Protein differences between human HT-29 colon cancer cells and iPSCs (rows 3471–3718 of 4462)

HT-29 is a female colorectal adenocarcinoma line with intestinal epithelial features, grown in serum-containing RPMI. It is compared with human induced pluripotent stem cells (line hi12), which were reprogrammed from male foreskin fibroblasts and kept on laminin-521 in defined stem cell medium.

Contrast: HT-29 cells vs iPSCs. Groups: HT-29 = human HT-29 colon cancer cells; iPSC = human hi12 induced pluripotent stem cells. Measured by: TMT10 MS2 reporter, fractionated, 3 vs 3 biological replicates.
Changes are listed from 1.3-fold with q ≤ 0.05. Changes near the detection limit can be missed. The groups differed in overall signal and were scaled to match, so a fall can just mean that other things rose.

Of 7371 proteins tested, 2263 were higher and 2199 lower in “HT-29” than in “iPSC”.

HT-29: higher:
ZPR1 (Zinc finger protein ZPR1): 1.5-fold, 3/3 agree, q=8e-06; PCNT (Pericentrin): 1.5-fold, 3/3 agree, q=5e-06; RNPEP (Aminopeptidase B): 1.5-fold, 3/3 agree, q=3e-06; ANXA5 (Annexin A5): 1.5-fold, 3/3 agree, q=1e-06; CAMSAP3 (Calmodulin-regulated spectrin-associated protein 3): 1.5-fold, 3/3 agree, q=7e-07; MAN1A2 (Mannosyl-oligosaccharide 1,2-alpha-mannosidase IB): 1.5-fold, 3/3 agree, q=0.004; BANF1 (Barrier-to-autointegration factor): 1.5-fold, 3/3 agree, q=0.0003; PCNA (Proliferating cell nuclear antigen): 1.5-fold, 3/3 agree, q=2e-07; SELENOS (Selenoprotein S): 1.5-fold, 3/3 agree, q=6e-06; CTBS (Di-N-acetylchitobiase): 1.5-fold, 3/3 agree, q=0.008; PRKAR1B (cAMP-dependent protein kinase type I-beta regulatory subunit): 1.5-fold, 3/3 agree, q=0.002; GMEB2 (Glucocorticoid modulatory element-binding protein 2): 1.5-fold, 3/3 agree, q=0.0001; REXO4 (RNA exonuclease 4): 1.5-fold, 3/3 agree, q=4e-06; TRIM56 (E3 ubiquitin-protein ligase TRIM56): 1.5-fold, 3/3 agree, q=6e-06; PHKA1 (Phosphorylase b kinase regulatory subunit alpha, skeletal muscle isoform): 1.5-fold, 3/3 agree, q=0.0002; YOD1 (Ubiquitin thioesterase OTU1): 1.5-fold, 3/3 agree, q=0.0001; SLAIN2 (SLAIN motif-containing protein 2): 1.5-fold, 3/3 agree, q=1e-05; ENO1 (Alpha-enolase): 1.5-fold, 3/3 agree, q=1e-05; GNB2 (Guanine nucleotide-binding protein G(I)/G(S)/G(T) subunit beta-2): 1.5-fold, 3/3 agree, q=4e-06; ARB2A (Cotranscriptional regulator ARB2A): 1.5-fold, 3/3 agree, q=0.0004; FBH1 (F-box DNA helicase 1): 1.5-fold, 3/3 agree, q=0.004; RAPGEF6 (Rap guanine nucleotide exchange factor 6): 1.5-fold, 3/3 agree, q=2e-06.
ITPA (Inosine triphosphate pyrophosphatase): 1.5-fold, 3/3 agree, q=0.0004; CCDC86 (Coiled-coil domain-containing protein 86): 1.5-fold, 3/3 agree, q=3e-06; PPP1R37 (Protein phosphatase 1 regulatory subunit 37): 1.5-fold, 3/3 agree, q=2e-05; CENPX (Centromere protein X): 1.5-fold, 3/3 agree, q=0.007; MMADHC (Cobalamin trafficking protein CblD): 1.5-fold, 3/3 agree, q=0.002; MRPS25 (Small ribosomal subunit protein mS25): 1.5-fold, 3/3 agree, q=0.0001; LZIC (Protein LZIC): 1.5-fold, 3/3 agree, q=2e-05; RNASEH2C (Ribonuclease H2 subunit C): 1.5-fold, 3/3 agree, q=0.0009; DGCR2 (Integral membrane protein DGCR2/IDD): 1.5-fold, 3/3 agree, q=0.03; RPS6 (Small ribosomal subunit protein eS6): 1.5-fold, 3/3 agree, q=6e-05; C7orf25 (UPF0415 protein C7orf25): 1.5-fold, 3/3 agree, q=0.0006; RNASEH1 (Ribonuclease H1): 1.5-fold, 3/3 agree, q=0.0009; CFAP36 (Cilia- and flagella-associated protein 36): 1.5-fold, 3/3 agree, q=0.004; RAB2A (Ras-related protein Rab-2A): 1.5-fold, 3/3 agree, q=2e-06; METTL1 (tRNA (guanine-N(7)-)-methyltransferase): 1.5-fold, 3/3 agree, q=0.001; GALNT12 (Polypeptide N-acetylgalactosaminyltransferase 12): 1.5-fold, 3/3 agree, q=0.003; CENPS (Centromere protein S): 1.5-fold, 3/3 agree, q=9e-05; EVI5 (Ecotropic viral integration site 5 protein homolog): 1.5-fold, 3/3 agree, q=5e-05; FRMD8 (FERM domain-containing protein 8): 1.5-fold, 3/3 agree, q=5e-05; SMTN (Smoothelin): 1.5-fold, 3/3 agree, q=0.0003; RHOC (Rho-related GTP-binding protein RhoC): 1.5-fold, 3/3 agree, q=4e-06; GOSR2 (Golgi SNAP receptor complex member 2): 1.5-fold, 3/3 agree, q=0.0001.
PMVK (Phosphomevalonate kinase): 1.5-fold, 3/3 agree, q=9e-07; MICOS10 (MICOS complex subunit MIC10): 1.5-fold, 3/3 agree, q=0.006; BCL9L (B-cell CLL/lymphoma 9-like protein): 1.5-fold, 3/3 agree, q=2e-05; NPRL3 (GATOR1 complex protein NPRL3): 1.5-fold, 3/3 agree, q=0.01; EMD (Emerin): 1.5-fold, 3/3 agree, q=3e-06; MRPL49 (Large ribosomal subunit protein mL49): 1.5-fold, 3/3 agree, q=4e-06; FLII (Protein flightless-1 homolog): 1.5-fold, 3/3 agree, q=2e-07; CHP1 (Calcineurin B homologous protein 1): 1.5-fold, 3/3 agree, q=3e-06; IFI35 (Interferon-induced 35 kDa protein): 1.5-fold, 3/3 agree, q=0.005; PDIA4 (Protein disulfide-isomerase A4): 1.5-fold, 3/3 agree, q=2e-07; TACC2 (Transforming acidic coiled-coil-containing protein 2): 1.5-fold, 3/3 agree, q=3e-05; ZBTB11 (Zinc finger and BTB domain-containing protein 11): 1.5-fold, 3/3 agree, q=0.0001; MIGA2 (Mitoguardin 2): 1.5-fold, 3/3 agree, q=0.001; GHITM (Growth hormone-inducible transmembrane protein): 1.5-fold, 3/3 agree, q=1e-06; ZC3H18 (Zinc finger CCCH domain-containing protein 18): 1.5-fold, 3/3 agree, q=9e-06; TK1 (Thymidine kinase, cytosolic): 1.5-fold, 3/3 agree, q=2e-06; HIRA (Protein HIRA): 1.5-fold, 3/3 agree, q=0.0005; YIPF4 (Protein YIPF4): 1.5-fold, 3/3 agree, q=0.0005; CHD9 (Chromodomain-helicase-DNA-binding protein 9): 1.5-fold, 3/3 agree, q=0.0003; JCAD (Junctional cadherin 5-associated protein): 1.5-fold, 3/3 agree, q=0.04; GOLM2 (Protein GOLM2): 1.5-fold, 3/3 agree, q=1e-05; H2AX (Histone H2AX): 1.5-fold, 3/3 agree, q=4e-06.
PNP (Purine nucleoside phosphorylase): 1.5-fold, 3/3 agree, q=4e-06; POLR1C (DNA-directed RNA polymerases I and III subunit RPAC1): 1.5-fold, 3/3 agree, q=3e-05; H2BC12L/H2BC12 (Histone H2B type F-S): 1.5-fold, 3/3 agree, q=1e-05; GNG12 (Guanine nucleotide-binding protein G(I)/G(S)/G(O) subunit gamma-12): 1.5-fold, 3/3 agree, q=4e-05; GRWD1 (Glutamate-rich WD repeat-containing protein 1): 1.5-fold, 3/3 agree, q=2e-06; WASH2P/WASH3P/WASH6P/… (WAS protein family homolog 2): 1.5-fold, 3/3 agree, q=2e-06; HLA-E (HLA class I histocompatibility antigen, alpha chain E): 1.5-fold, 3/3 agree, q=0.0006; PNPT1 (Polyribonucleotide nucleotidyltransferase 1, mitochondrial): 1.5-fold, 3/3 agree, q=3e-07; MECP2 (Methyl-CpG-binding protein 2): 1.5-fold, 3/3 agree, q=3e-06; NME2 (Nucleoside diphosphate kinase B): 1.5-fold, 3/3 agree, q=1e-06; MADD (MAP kinase-activating death domain protein): 1.5-fold, 3/3 agree, q=3e-05; MED29 (Mediator of RNA polymerase II transcription subunit 29): 1.5-fold, 3/3 agree, q=0.0005; PSMD10 (26S proteasome non-ATPase regulatory subunit 10): 1.5-fold, 3/3 agree, q=0.0003; TIMM9 (Mitochondrial import inner membrane translocase subunit Tim9): 1.5-fold, 3/3 agree, q=2e-05; SURF2 (Surfeit locus protein 2): 1.5-fold, 3/3 agree, q=0.0004; JUN (Transcription factor Jun): 1.5-fold, 3/3 agree, q=0.008; TPMT (Thiopurine S-methyltransferase): 1.5-fold, 3/3 agree, q=3e-06; HSPB1 (Heat shock protein beta-1): 1.5-fold, 3/3 agree, q=1e-05; OPA3 (Optic atrophy 3 protein): 1.5-fold, 3/3 agree, q=0.004; PPIL3 (Peptidyl-prolyl cis-trans isomerase-like 3): 1.5-fold, 3/3 agree, q=0.0003; NUDT5 (ADP-sugar pyrophosphatase): 1.5-fold, 3/3 agree, q=6e-05; TMEM65 (Transmembrane protein 65): 1.5-fold, 3/3 agree, q=0.02.
ZNHIT2 (Zinc finger HIT domain-containing protein 2): 1.5-fold, 3/3 agree, q=0.0005; HNRNPR (Heterogeneous nuclear ribonucleoprotein R): 1.5-fold, 3/3 agree, q=4e-06; TMF1 (TATA element modulatory factor): 1.5-fold, 3/3 agree, q=6e-07; NPTN (Neuroplastin): 1.5-fold, 3/3 agree, q=3e-06; ARFGAP1 (ADP-ribosylation factor GTPase-activating protein 1): 1.5-fold, 3/3 agree, q=2e-06; NOP2 (28S rRNA (cytosine(4447)-C(5))-methyltransferase): 1.5-fold, 3/3 agree, q=1e-06; TOP1 (DNA topoisomerase 1): 1.5-fold, 3/3 agree, q=2e-07; ENGASE (Cytosolic endo-beta-N-acetylglucosaminidase): 1.5-fold, 3/3 agree, q=0.001; PDXDC1 (Pyridoxal-dependent decarboxylase domain-containing protein 1): 1.5-fold, 3/3 agree, q=2e-07; ANKS1A (Ankyrin repeat and SAM domain-containing protein 1A): 1.5-fold, 3/3 agree, q=2e-06; NIPSNAP3A/NIPSNAP3B (Protein NipSnap homolog 3A): 1.5-fold, 3/3 agree, q=0.03; EID2 (EP300-interacting inhibitor of differentiation 2): 1.5-fold, 3/3 agree, q=0.0005; BUD23 (18S rRNA (guanine-N(7))-methyltransferase): 1.5-fold, 3/3 agree, q=3e-05; ASF1A (Histone chaperone ASF1A): 1.5-fold, 3/3 agree, q=0.001; UCK2 (Uridine-cytidine kinase 2): 1.5-fold, 3/3 agree, q=4e-06; COMTD1 (Catechol O-methyltransferase domain-containing protein 1): 1.5-fold, 3/3 agree, q=0.0004; MTRR (Methionine synthase reductase): 1.5-fold, 3/3 agree, q=0.0007; ZFAND6 (AN1-type zinc finger protein 6): 1.5-fold, 3/3 agree, q=7e-06; CUTA (Protein CutA): 1.5-fold, 3/3 agree, q=0.0002; UQCC2 (Ubiquinol-cytochrome c reductase complex assembly factor 2): 1.5-fold, 3/3 agree, q=4e-06; PPP1R35 (Protein phosphatase 1 regulatory subunit 35): 1.5-fold, 3/3 agree, q=0.003; QNG1 (Queuosine 5'-phosphate N-glycosylase/hydrolase): 1.5-fold, 3/3 agree, q=3e-06.
MMUT (Methylmalonyl-CoA mutase, mitochondrial): 1.5-fold, 3/3 agree, q=1e-05; MRTO4 (mRNA turnover protein 4 homolog): 1.5-fold, 3/3 agree, q=1e-05; IPPK (Inositol-pentakisphosphate 2-kinase): 1.5-fold, 3/3 agree, q=0.001; NDUFAF2 (NADH dehydrogenase [ubiquinone] 1 alpha subcomplex assembly factor 2): 1.5-fold, 3/3 agree, q=3e-05; HTRA2 (Serine protease HTRA2, mitochondrial): 1.5-fold, 3/3 agree, q=0.002; MYH9 (Myosin-9): 1.5-fold, 3/3 agree, q=2e-07; MRPL14 (Large ribosomal subunit protein uL14m): 1.5-fold, 3/3 agree, q=4e-05; HGS (Hepatocyte growth factor-regulated tyrosine kinase substrate): 1.5-fold, 3/3 agree, q=5e-07; TRAPPC9 (Trafficking protein particle complex subunit 9): 1.5-fold, 3/3 agree, q=0.003; GNG5 (Guanine nucleotide-binding protein G(I)/G(S)/G(O) subunit gamma-5): 1.5-fold, 3/3 agree, q=1e-05; RABL6 (Rab-like protein 6): 1.5-fold, 3/3 agree, q=0.0001; NPLOC4 (Nuclear protein localization protein 4 homolog): 1.5-fold, 3/3 agree, q=3e-07; SCRIB (Protein scribble homolog): 1.5-fold, 3/3 agree, q=4e-07; ATP2A2 (Sarcoplasmic/endoplasmic reticulum calcium ATPase 2): 1.5-fold, 3/3 agree, q=3e-07.

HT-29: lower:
YBX3 (Y-box-binding protein 3): 1.5-fold, 3/3 agree, q=6e-05; IQCB1 (IQ calmodulin-binding motif-containing protein 1): 1.5-fold, 3/3 agree, q=0.001; ALDH1B1 (Aldehyde dehydrogenase X, mitochondrial): 1.5-fold, 3/3 agree, q=9e-07; ZNF217 (Zinc finger protein 217): 1.5-fold, 3/3 agree, q=7e-06; SRSF1 (Serine/arginine-rich splicing factor 1): 1.5-fold, 3/3 agree, q=4e-06; ANP32E (Acidic leucine-rich nuclear phosphoprotein 32 family member E): 1.5-fold, 3/3 agree, q=4e-05; CAD (Multifunctional protein CAD): 1.5-fold, 3/3 agree, q=2e-07; POFUT2 (GDP-fucose protein O-fucosyltransferase 2): 1.5-fold, 3/3 agree, q=2e-06; ARID1B (AT-rich interactive domain-containing protein 1B): 1.5-fold, 3/3 agree, q=5e-06; SETMAR (Histone-lysine N-methyltransferase SETMAR): 1.5-fold, 3/3 agree, q=0.0003; CARM1 (Histone-arginine methyltransferase CARM1): 1.5-fold, 3/3 agree, q=4e-06; NOC2L (Nucleolar complex protein 2 homolog): 1.5-fold, 3/3 agree, q=5e-07; EYA3 (Protein phosphatase EYA3): 1.5-fold, 3/3 agree, q=7e-05; ABL2 (Tyrosine-protein kinase ABL2): 1.5-fold, 3/3 agree, q=0.01; PRMT9 (Protein arginine N-methyltransferase 9): 1.5-fold, 3/3 agree, q=0.004; ZNF143 (Zinc finger protein 143): 1.5-fold, 3/3 agree, q=2e-05; ZNF687 (Zinc finger protein 687): 1.5-fold, 3/3 agree, q=2e-06; LPIN1 (Phosphatidate phosphatase LPIN1): 1.5-fold, 3/3 agree, q=0.008; ARMCX3 (Armadillo repeat-containing X-linked protein 3): 1.5-fold, 3/3 agree, q=0.0002; PGAM1 (Phosphoglycerate mutase 1): 1.5-fold, 3/3 agree, q=8e-07; RNF220 (E3 ubiquitin-protein ligase RNF220): 1.5-fold, 3/3 agree, q=0.0003; STX8 (Syntaxin-8): 1.5-fold, 3/3 agree, q=4e-05; TAGLN3 (Transgelin-3): 1.5-fold, 3/3 agree, q=0.02; LDAH (Lipid droplet-associated hydrolase): 1.5-fold, 3/3 agree, q=2e-05.
MTO1 (5-taurinomethyluridine-[tRNA] synthase subunit MTO1, mitochondrial): 1.5-fold, 3/3 agree, q=7e-05; SNAPC2 (snRNA-activating protein complex subunit 2): 1.5-fold, 3/3 agree, q=0.008; HOMER1 (Homer protein homolog 1): 1.5-fold, 3/3 agree, q=0.0005; TNPO2 (Transportin-2): 1.5-fold, 3/3 agree, q=0.0003; POLRMT (DNA-directed RNA polymerase, mitochondrial): 1.5-fold, 3/3 agree, q=7e-06; MGME1 (Mitochondrial genome maintenance exonuclease 1): 1.5-fold, 3/3 agree, q=0.0005; MRM3 (rRNA methyltransferase 3, mitochondrial): 1.5-fold, 3/3 agree, q=1e-06; MYBBP1A (Myb-binding protein 1A): 1.5-fold, 3/3 agree, q=2e-07; DHX36 (ATP-dependent DNA/RNA helicase DHX36): 1.5-fold, 3/3 agree, q=5e-07; MRPS6 (Small ribosomal subunit protein bS6m): 1.5-fold, 3/3 agree, q=0.0002; TMED2 (Transmembrane emp24 domain-containing protein 2): 1.5-fold, 3/3 agree, q=4e-05; ATXN3 (Ataxin-3): 1.5-fold, 3/3 agree, q=0.0001; COA1 (Cytochrome c oxidase assembly factor 1 homolog): 1.5-fold, 3/3 agree, q=0.0001; GCFC2 (Intron Large complex component GCFC2): 1.5-fold, 3/3 agree, q=0.0001; KMT2D (Histone-lysine N-methyltransferase 2D): 1.5-fold, 3/3 agree, q=2e-05; STAG2 (Cohesin subunit SA-2): 1.5-fold, 3/3 agree, q=2e-05; CCDC25 (Coiled-coil domain-containing protein 25): 1.5-fold, 3/3 agree, q=5e-06; SIKE1 (Suppressor of IKBKE 1): 1.5-fold, 3/3 agree, q=0.003; ALCAM (CD166 antigen): 1.5-fold, 3/3 agree, q=0.0002; RNF114 (E3 ubiquitin-protein ligase RNF114): 1.5-fold, 3/3 agree, q=8e-06; PSMB3 (Proteasome subunit beta type-3): 1.5-fold, 3/3 agree, q=5e-06; ACAD8 (Isobutyryl-CoA dehydrogenase, mitochondrial): 1.5-fold, 3/3 agree, q=2e-05; PSMD6 (26S proteasome non-ATPase regulatory subunit 6): 1.5-fold, 3/3 agree, q=3e-07; MCM3AP (Germinal-center associated nuclear protein): 1.5-fold, 3/3 agree, q=2e-06.
THUMPD3 (tRNA (guanine(6)-N(2))-methyltransferase THUMP3): 1.5-fold, 3/3 agree, q=3e-06; EEF2K (Eukaryotic elongation factor 2 kinase): 1.5-fold, 3/3 agree, q=1e-05; TRAPPC12 (Trafficking protein particle complex subunit 12): 1.5-fold, 3/3 agree, q=0.0001; ADAR (Double-stranded RNA-specific adenosine deaminase): 1.5-fold, 3/3 agree, q=2e-07; SCO1 (Protein SCO1 homolog, mitochondrial): 1.5-fold, 3/3 agree, q=0.0002; RPGRIP1L (Protein fantom): 1.5-fold, 3/3 agree, q=0.02; CSTF2T (Cleavage stimulation factor subunit 2 tau variant): 1.5-fold, 3/3 agree, q=6e-07; RNF214 (RING finger protein 214): 1.5-fold, 3/3 agree, q=4e-07; CDC37L1 (Hsp90 co-chaperone Cdc37-like 1): 1.5-fold, 3/3 agree, q=0.0002; THADA (tRNA (32-2'-O)-methyltransferase regulator THADA): 1.5-fold, 3/3 agree, q=0.0002; ERO1B (ERO1-like protein beta): 1.5-fold, 3/3 agree, q=0.006; ZNF292 (Zinc finger protein 292): 1.5-fold, 3/3 agree, q=6e-05; COPG2 (Coatomer subunit gamma-2): 1.5-fold, 3/3 agree, q=1e-05; ZC3H14 (Zinc finger CCCH domain-containing protein 14): 1.4-fold, 3/3 agree, q=5e-06; CENPF (Centromere protein F): 1.4-fold, 3/3 agree, q=2e-07; SCRN2 (Secernin-2): 1.4-fold, 3/3 agree, q=0.03; NACA (Nascent polypeptide-associated complex subunit alpha): 1.4-fold, 3/3 agree, q=0.003; CHD1L (Chromodomain-helicase-DNA-binding protein 1-like): 1.4-fold, 3/3 agree, q=1e-05; RCL1 (RNA 3'-terminal phosphate cyclase-like protein): 1.4-fold, 3/3 agree, q=9e-06; PAIP1 (Polyadenylate-binding protein-interacting protein 1): 1.4-fold, 3/3 agree, q=0.0002; SAMM50 (Sorting and assembly machinery component 50 homolog): 1.4-fold, 3/3 agree, q=0.0001; DYNLT1 (Dynein light chain Tctex-type 1): 1.4-fold, 3/3 agree, q=0.006; RIF1 (Telomere-associated protein RIF1): 1.4-fold, 3/3 agree, q=2e-07; CPSF2 (Cleavage and polyadenylation specificity factor subunit 2): 1.4-fold, 3/3 agree, q=2e-07.
RBM5 (RNA-binding protein 5): 1.4-fold, 3/3 agree, q=4e-05; RABGGTB (Geranylgeranyl transferase type-2 subunit beta): 1.4-fold, 3/3 agree, q=0.003; DNAJC15 (DnaJ homolog subfamily C member 15): 1.4-fold, 3/3 agree, q=0.003; MTHFR (Methylenetetrahydrofolate reductase (NADPH)): 1.4-fold, 3/3 agree, q=0.0001; POLR1A (DNA-directed RNA polymerase I subunit RPA1): 1.4-fold, 3/3 agree, q=2e-05; FKBPL (FK506-binding protein-like): 1.4-fold, 3/3 agree, q=0.0002; CDK2AP1/CDK2AP2 (Cyclin-dependent kinase 2-associated protein 1): 1.4-fold, 3/3 agree, q=0.007; NRDC (Nardilysin): 1.4-fold, 3/3 agree, q=9e-07; PHIP (PH-interacting protein): 1.4-fold, 3/3 agree, q=4e-07; INPPL1 (Phosphatidylinositol 3,4,5-trisphosphate 5-phosphatase 2): 1.4-fold, 3/3 agree, q=4e-05; SMAP (Small acidic protein): 1.4-fold, 3/3 agree, q=6e-06; CCDC88C (Protein Daple): 1.4-fold, 3/3 agree, q=3e-07; RRP1B (Ribosomal RNA processing protein 1 homolog B): 1.4-fold, 3/3 agree, q=3e-06; G3BP2 (Ras GTPase-activating protein-binding protein 2): 1.4-fold, 3/3 agree, q=3e-06; RAB3GAP2 (Rab3 GTPase-activating protein non-catalytic subunit): 1.4-fold, 3/3 agree, q=4e-07; NDC80 (Kinetochore protein NDC80 homolog): 1.4-fold, 3/3 agree, q=4e-07; HASPIN (Serine/threonine-protein kinase haspin): 1.4-fold, 3/3 agree, q=0.04; USP28 (Ubiquitin carboxyl-terminal hydrolase 28): 1.4-fold, 3/3 agree, q=3e-06; L2HGDH (L-2-hydroxyglutarate dehydrogenase, mitochondrial): 1.4-fold, 3/3 agree, q=2e-05; CASK (Peripheral plasma membrane protein CASK): 1.4-fold, 3/3 agree, q=2e-06; PPM1H (Protein phosphatase 1H): 1.4-fold, 3/3 agree, q=0.0001; ATXN1L (Ataxin-1-like): 1.4-fold, 3/3 agree, q=0.001; COX17 (Cytochrome c oxidase copper chaperone): 1.4-fold, 3/3 agree, q=0.02; ATP6V1E1/ATP6V1E2 (V-type proton ATPase subunit E 1): 1.4-fold, 3/3 agree, q=6e-05.
HOOK3 (Protein Hook homolog 3): 1.4-fold, 3/3 agree, q=2e-05; PLCH1 (1-phosphatidylinositol 4,5-bisphosphate phosphodiesterase eta-1): 1.4-fold, 3/3 agree, q=0.0008; C2CD5 (C2 domain-containing protein 5): 1.4-fold, 3/3 agree, q=4e-05; ITGA7 (Integrin alpha-7): 1.4-fold, 3/3 agree, q=0.0004; BRPF3 (Bromodomain and PHD finger-containing protein 3): 1.4-fold, 3/3 agree, q=3e-05; EXOSC7 (Exosome complex component RRP42): 1.4-fold, 3/3 agree, q=7e-05; TIMM17B (Mitochondrial import inner membrane translocase subunit Tim17-B): 1.4-fold, 3/3 agree, q=0.006; IL32 (Interleukin-32): 1.4-fold, 3/3 agree, q=0.03; UBR5 (E3 ubiquitin-protein ligase UBR5): 1.4-fold, 3/3 agree, q=6e-07; STK26 (Serine/threonine-protein kinase 26): 1.4-fold, 3/3 agree, q=2e-06; FHOD1 (FH1/FH2 domain-containing protein 1): 1.4-fold, 3/3 agree, q=2e-06; RO60 (RNA-binding protein RO60): 1.4-fold, 3/3 agree, q=1e-06; SF3A2 (Splicing factor 3A subunit 2): 1.4-fold, 3/3 agree, q=6e-06; RAB33B (Ras-related protein Rab-33B): 1.4-fold, 3/3 agree, q=0.008; CACNA2D1 (Voltage-dependent calcium channel subunit alpha-2/delta-1): 1.4-fold, 3/3 agree, q=0.04; RNF31 (E3 ubiquitin-protein ligase RNF31): 1.4-fold, 3/3 agree, q=2e-06; ETV1/ETV5/ETV4 (ETS translocation variant 1): 1.4-fold, 3/3 agree, q=0.0005; SIN3B (Paired amphipathic helix protein Sin3b): 1.4-fold, 3/3 agree, q=4e-05; NMRAL1 (NmrA-like family domain-containing protein 1): 1.4-fold, 3/3 agree, q=2e-05; CCDC85C (Coiled-coil domain-containing protein 85C): 1.4-fold, 3/3 agree, q=0.005; MTCL1 (Microtubule cross-linking factor 1): 1.4-fold, 3/3 agree, q=3e-05; MARCHF6 (E3 ubiquitin-protein ligase MARCHF6): 1.4-fold, 3/3 agree, q=0.003; ETS1 (Protein C-ets-1): 1.4-fold, 3/3 agree, q=0.04; GALNT2 (Polypeptide N-acetylgalactosaminyltransferase 2): 1.4-fold, 3/3 agree, q=2e-06.
UBE4B (Ubiquitin conjugation factor E4 B): 1.4-fold, 3/3 agree, q=6e-07; TUBA1B (Tubulin alpha-1B chain): 1.4-fold, 3/3 agree, q=0.0006; NEPRO (Nucleolus and neural progenitor protein): 1.4-fold, 3/3 agree, q=3e-06; SEC23A (Protein transport protein Sec23A): 1.4-fold, 3/3 agree, q=2e-06.